# Escherichia coli fecB – Fe(3+) dicitrate-binding periplasmic protein FecB

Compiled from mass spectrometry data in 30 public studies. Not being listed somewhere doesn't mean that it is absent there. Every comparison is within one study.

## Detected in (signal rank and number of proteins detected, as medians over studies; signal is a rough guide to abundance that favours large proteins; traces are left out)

  cultured cells (Escherichia coli with Escherichia virus T7)	#790 of 2700 (1 study)
  cultured cells	#1000 of 2000 (24 studies, middle half 770 to 1300)

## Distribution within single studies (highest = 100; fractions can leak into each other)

  fractions of cultured cells: membrane vesicles, gradient fraction 8 100, membrane vesicles 87, membrane vesicles, gradient fraction 7 85, membranes 76, down to membrane vesicles, gradient fraction 3 54

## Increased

  fur deletion vs wild type, anaerobic growth, in Escherichia coli K-12 MG1655 cells grown in MOPS glucose minimal medium: 140x (n=3)
  fur ryhB double deletion vs wild type, anaerobic growth, in Escherichia coli K-12 MG1655 cells grown in MOPS glucose minimal medium: 400x (n=3)
  lon E240K suppressor vs rnpA49 parent, both at 30 C, in Escherichia coli K-12 MG1655 cultures: 1.5x (n=2)
  tsp deletion vs wild type, in Escherichia coli K-12 MG1655 cells in late stationary phase LB culture: 2x (n=3)

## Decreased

  CP4-57 prophage deletion vs wild type, mid-log in LB, in Escherichia coli BW25113 cultures: 1.8x (n=3)
  ssrA deletion vs wild type, mid-log in LB, in Escherichia coli BW25113 cultures: 2x (n=3)
  CP4-57 prophage deletion vs wild type, both with pMW118 vector, in Escherichia coli BW25113 cultures carrying the pMW118 vector: 1.6x (n=3)
  ssrA deletion vs wild type, both with pMW118 vector, in Escherichia coli BW25113 cultures carrying the pMW118 vector: 2.4x (n=3); this study has 2 more such comparisons
  rpoB H526Y mutant vs wild type, in Escherichia coli MG1655 cultures grown to mid-log phase: 2.1x (n=3)
  nitroxoline-resistant mutant M10 vs wild type, in Escherichia coli ATCC 25922 grown to early stationary phase in Mueller-Hinton broth: 2.4x (n=4)
  Resc4 expression vs natural metC expression, in soluble fraction of E. coli delta metC cells grown in minimal medium to stationary phase: 2.7x (n=3)

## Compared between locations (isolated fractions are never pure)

  outer membrane vesicles vs parent whole bacteria, in Escherichia coli cultured cells: quantified only in OMVs (n=3)